Arhgdia (Rho GDP-dissociation inhibitor 1) in Mus musculus (entries 1 to 203 of 610)

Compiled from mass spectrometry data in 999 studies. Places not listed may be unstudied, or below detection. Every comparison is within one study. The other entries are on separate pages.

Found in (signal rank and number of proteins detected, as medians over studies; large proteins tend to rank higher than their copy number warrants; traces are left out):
- nucleus pulposus — #17 of 4300 (1 study)
- cultured microglia — #22 of 7000 (1 study)
- cancer-associated fibroblasts — #22 of 5500 (1 study)
- calvarial osteoblasts — #33 of 4800 (1 study)
- C2C12 myotubes — #30 of 3700 (4 studies, 23 to 780)
- cortical GFP-negative cells — #30 of 3900 (2 studies, 30 to 31)
- spleen T cells — #31 of 3300 (1 study)
- C2C12 myoblasts — #23 of 1700 (1 study)
- Hoxb8-derived macrophages — #40 of 5100 (2 studies, 36 to 44)
- gonadal white adipocytes — #52 of 7600 (1 study)
- γδT17 cells — #47 of 6100 (1 study)
- 3T3-L1 adipocytes — #36 of 3000 (1 study)
- peritoneal macrophages — #55 of 6800 (1 study)
- natural killer cells — #46 of 4600 (2 studies, 45 to 47)
- splenic marginal zone B cells — #48 of 4900 (1 study)
- activated T cells — #33 of 2300 (1 study)
- marginal zone B cells — #49 of 4900 (1 study)
- Pfa1 cells — #48 of 4100 (1 study)
- peripheral nerve — #42 of 2900 (1 study)
- bone marrow-derived macrophages (Mus musculus with Mycobacterium avium) — #41 of 2100 (1 study)
- E0771 cells — #71 of 6000 (1 study)
- BV-2 cells — #73 of 6000 (5 studies, 44 to 280)
- C2C12 cells — #66 of 4900 (3 studies, 28 to 110)
- Hepa 1-6 cells — #74 of 6100 (2 studies, 49 to 100)
- liver endothelial cells — #62 of 4100 (1 study)
- alveolar macrophages — #63 of 4000 (1 study)
- activated B cells — #90 of 7800 (2 studies, 64 to 120)
- astrocytes — #86 of 6800 (2 studies, 79 to 92)
- pancreatic ductal adenocarcinoma xenograft (Homo sapiens with Mus musculus) — #55 of 2800 (1 study)
- thymus — #93 of 7800 (3 studies, 84 to 230)
- glomerulus — #69 of 4200 (5 studies, 37 to 880)
- naive CD8+ T cells — #74 of 4700 (2 studies, 39 to 110)
- sciatic nerve — #81 of 5500 (6 studies, 63 to 190)
- NCU10K cells — #67 of 3600 (1 study)
- AML12 cells — #72 of 4100 (3 studies, 66 to 74)
- NIH-3T3 cells — #74 of 4300 (9 studies, middle half 65 to 170)
- neuroblastoma tumor — #100 of 8200 (2 studies, 70 to 140)
- kidney abscess (Mus musculus with Staphylococcus aureus) — #53 of 2100 (1 study)
- cytotoxic T cells — #94 of 6600 (5 studies, 80 to 120)
- hepatoma cells — #110 of 8600 (1 study)
- splenic red pulp macrophages — #94 of 6400 (1 study)
- spleen B cells — #92 of 5900 (2 studies, 78 to 110)
- IMG microglial cells — #110 of 7700 (2 studies, 52 to 160)
- microglia — #92 of 5600 (10 studies, middle half 42 to 140)
- MutuDC cells — #100 of 6400 (1 study)
- bone marrow pro/pre-B cells — #83 of 4200 (1 study)
- pericytes — #95 of 5000 (1 study)
- N9 microglia — #110 of 6300 (1 study)
- tenocytes — #110 of 6200 (1 study)
- embryonic cerebral cortex — #110 of 6200 (2 studies, 99 to 110)
- bEnd.3 cells — #100 of 5300 (2 studies, 83 to 120)
- iKras PDAC cells — #98 of 5100 (1 study)
- glomeruli — #140 of 9700 (1 study)
- CD4+ T cells — #110 of 6100 (9 studies, middle half 63 to 180)
- preosteoclasts — #100 of 5600 (1 study)
- oocytes and preimplantation embryos — #72 of 2600 (1 study)
- bone marrow inflammatory monocytes — #120 of 6700 (1 study)
- liver sinusoidal endothelial cells — #110 of 6500 (1 study)
- pre-B cells — #80 of 3000 (2 studies, 13 to 150)
- glomerular endothelial cells — #93 of 4000 (1 study)
- bone marrow monocytes — #95 of 4100 (1 study)
- CD8+ T cells — #120 of 6500 (15 studies, middle half 67 to 150)
- MPC3 cells — #75 of 2500 (1 study)
- AML cells — #110 of 5600 (1 study)
- late 2-cell embryo — #110 of 5200 (2 studies, 90 to 130)
- immortalized bone marrow-derived macrophages — #100 of 4400 (5 studies, 55 to 210)
- dorsal root ganglion — #140 of 7900 (3 studies, 110 to 470)
- late 1-cell embryo — #110 of 5200 (2 studies, 90 to 140)
- brainstem — #110 of 5000 (2 studies, 59 to 160)
- mast cells — #130 of 6600 (1 study)
- midbrain — #110 of 5100 (1 study)
- MEF cells — #120 of 5100 (1 study)
- GT1-7 cells — #98 of 3700 (1 study)
- spleen — #130 of 6100 (13 studies, middle half 57 to 160)
- splenic CD4+ T cells — #69 of 1700 (1 study)
- blood basophils — #100 of 3700 (1 study)
- T-cell blasts — #110 of 4100 (1 study)
- osteoclasts — #99 of 3400 (1 study)
- macrophages — #130 of 5500 (2 studies, 120 to 140)
- Neuro-2a cells — #130 of 5200 (4 studies, 63 to 460)
- immortalized macrophages — #100 of 3400 (2 studies, 89 to 120)
- corpus callosum — #130 of 5100 (2 studies, 66 to 190)
- pancreatic cancer cells — #150 of 7100 (1 study)
- bone marrow-derived macrophages — #110 of 3600 (13 studies, middle half 44 to 190)
- hematopoietic progenitor cells — #150 of 6600 (1 study)
- Hoxb8 progenitor cells — #120 of 4800 (1 study)
- mammary tumor cells — #96 of 2800 (2 studies, 36 to 160)
- RAW264.7 cells — #110 of 3800 (6 studies, 45 to 160)
- small cell lung cancer cells — #140 of 5700 (1 study)
- subcutaneous adipose tissue — #150 of 6200 (2 studies, 140 to 150)
- small intestine — #130 of 5200 (3 studies, 120 to 300)
- thoracic aorta — #120 of 4400 (2 studies, 77 to 170)
- embryonic fibroblasts — #130 of 4800 (26 studies, middle half 73 to 230)
- visceral adipose tissue — #150 of 6300 (2 studies, 130 to 170)
- paw skin — #160 of 6900 (2 studies, 98 to 220)
- peritoneal exudate cells — #130 of 4700 (1 study)
- preMegE bone marrow progenitors — #120 of 4200 (1 study)
- muscle stem cells — #150 of 5900 (2 studies, 120 to 180)
- cortical astrocytes — #120 of 3900 (2 studies, 110 to 130)
- RAW264.7 cells (Mus musculus with Streptococcus suis) — #100 of 2800 (1 study)
- LM3 cells — #150 of 5800 (1 study)
- fetal liver HSPCs — #120 of 3800 (1 study)
- inhibitory forebrain neurons — #120 of 3800 (1 study)
- spinal cord — #110 of 3300 (6 studies, 61 to 290)
- CT26 cells — #91 of 2100 (1 study)
- blood myeloid cells — #150 of 6000 (1 study)
- spinal cord macrophages — #190 of 8400 (1 study)
- prostate — #110 of 3100 (2 studies, 110 to 120)
- cortical cultures (Mus musculus with Human alphaherpesvirus 1) — #130 of 4100 (1 study)
- abscess interface (Mus musculus with Staphylococcus aureus) — #96 of 2200 (1 study)
- activated splenocytes — #150 of 5000 (1 study)
- MII oocytes — #130 of 3800 (4 studies, 100 to 190)
- subcutaneous white adipose tissue — #170 of 6100 (3 studies, 100 to 200)
- lung — #150 of 5000 (22 studies, middle half 78 to 180)
- cortical thymic epithelial cells — #120 of 2900 (1 study)
- cortico-hippocampal neurons — #140 of 3800 (1 study)
- lung tumor-derived cells — #96 of 1800 (1 study)
- colonic mucus — #88 of 1500 (1 study)
- brain endothelial cells — #130 of 3100 (7 studies, 25 to 280)
- hippocampal CA pyramidal cell layer — #140 of 3800 (1 study)
- pancreatic islets — #180 of 5500 (7 studies, 54 to 390)
- pancreatic cancer organoids — #170 of 5100 (1 study)
- kidney (Mus musculus with Mouse kidney parvovirus) — #110 of 2100 (1 study)
- CGR8 cells — #190 of 6000 (1 study)
- retinal progenitor cells — #170 of 4700 (1 study)
- Hoxb8-derived neutrophils — #150 of 3900 (1 study)
- epididymal white adipose tissue — #170 of 4800 (5 studies, 110 to 480)
- BMA3.1A7 cells — #180 of 5500 (1 study)
- hippocampal neurons — #210 of 7300 (2 studies, 190 to 230)
- cecum — #160 of 4200 (1 study)
- granulosa cells — #140 of 3200 (1 study)
- reprogrammed hepatocytes — #150 of 3800 (1 study)
- pluripotent stem cells — #210 of 7000 (1 study)
- bone marrow stromal cells — #71 of 800 (1 study)
- head — #190 of 5800 (1 study)
- Pfa1 embryonic fibroblasts — #110 of 1900 (1 study)
- podocytes — #190 of 5500 (2 studies, 170 to 210)
- peritoneal mast cells — #180 of 4700 (1 study)
- morula — #130 of 2400 (4 studies, 62 to 280)
- pancreatic epithelial cells — #200 of 5400 (1 study)
- 2-cell embryo — #110 of 1800 (2 studies, 110 to 120)
- aorta — #140 of 2800 (6 studies, 47 to 270)
- Th17 cells — #180 of 4600 (2 studies, 54 to 310)
- lineage-negative bone marrow cells — #170 of 4000 (1 study)
- cortical cultures — #140 of 2700 (2 studies, 140 to 150)
- aortic root — #140 of 2400 (1 study)
- cardiac outflow tract — #220 of 6200 (1 study)
- cochlea — #98 of 1300 (1 study)
- bone marrow-derived dendritic cells — #150 of 2900 (2 studies, 33 to 260)
- 1-cell embryo — #120 of 2000 (2 studies)
- stomach — #240 of 7700 (3 studies, 94 to 290)
- J774A.1 cells — #210 of 5900 (1 study)
- monocytic MDSCs — #120 of 1900 (1 study)
- preCFU-E bone marrow progenitors — #190 of 4400 (1 study)
- Ba/F3 cells — #200 of 4900 (3 studies, 120 to 470)
- circle of Willis — #180 of 4000 (1 study)
- dentate gyrus granule cell layer — #180 of 3700 (1 study)
- striatum — #200 of 4700 (11 studies, middle half 160 to 340)
- LSK hematopoietic stem and progenitor cells — #110 of 1500 (1 study)
- intestinal dendritic cells — #69 of 580 (1 study)
- dorsal root ganglion macrophages — #120 of 1900 (1 study)
- blood progenitor cells — #260 of 8300 (1 study)
- hypothalamus — #180 of 3900 (9 studies, middle half 110 to 260)
- liver-recruited macrophages — #200 of 4600 (1 study)
- colon — #170 of 3300 (12 studies, middle half 150 to 250)
- sublingual gland — #180 of 3900 (1 study)
- 4-cell embryo — #120 of 1700 (4 studies, 80 to 170)
- gonadal adipose tissue — #240 of 6400 (1 study)
- olfactory bulb — #180 of 3600 (3 studies, 140 to 510)
- primary neurons — #220 of 5000 (2 studies, 180 to 250)
- ovary — #250 of 6900 (2 studies, 210 to 300)
- bone marrow neutrophils — #190 of 3700 (4 studies, 110 to 300)
- lung neutrophils — #200 of 4000 (2 studies, 130 to 260)
- ear dermis — #140 of 2000 (1 study)
- CLU177 cells — #200 of 4100 (1 study)
- posterior presomitic mesoderm — #270 of 7400 (1 study)
- back skin — #190 of 3600 (1 study)
- 8-cell embryo — #140 of 1900 (4 studies, 90 to 180)
- MH22a cells — #250 of 6300 (1 study)
- skin fibroblasts — #240 of 5400 (1 study)
- RIL-175 cells — #140 of 1900 (1 study)
- mesangial cells — #190 of 3500 (1 study)
- cerebral cortex — #210 of 4400 (16 studies, middle half 180 to 370)
- embryo — #240 of 5400 (2 studies, 150 to 330)
- large intestine — #280 of 7300 (1 study)
- saliva — #170 of 2700 (1 study)
- forearm bone — #260 of 6400 (1 study)
- T cells — #240 of 5100 (4 studies, 46 to 440)
- Th2 cells — #280 of 7200 (2 studies, 170 to 390)
- mixed forebrain culture — #190 of 3300 (1 study)
- cortical neurons — #240 of 4900 (9 studies, middle half 190 to 270)
- distal colon — #260 of 6000 (1 study)
- somites — #300 of 7500 (1 study)
- leukemia stem cells — #270 of 6100 (2 studies, 160 to 380)
- brain — #230 of 4400 (47 studies, middle half 140 to 350)
- calvaria — #230 of 4600 (1 study)
- tail tendon — #170 of 2300 (1 study)
- suprachiasmatic nucleus — #140 of 1500 (1 study)
- hippocampus — #220 of 4100 (49 studies, middle half 150 to 330)
- lung adenocarcinoma cells — #260 of 5500 (1 study)
- gastruloids — #250 of 5000 (1 study)
- anterior presomitic mesoderm — #310 of 7500 (1 study)
- jejunum — #240 of 4500 (4 studies, 190 to 380)